== aebp1 – AE binding protein 1 in Danio rerio [E7F829] ==

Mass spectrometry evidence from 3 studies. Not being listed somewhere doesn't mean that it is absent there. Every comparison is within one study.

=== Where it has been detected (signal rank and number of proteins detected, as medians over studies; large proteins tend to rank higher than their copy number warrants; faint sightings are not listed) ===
  atrium	rank 3000 of 5300 (1 study)
  larval trunk	rank 3600 of 6800 (1 study)
  embryo	rank 5200 of 7700 (1 study)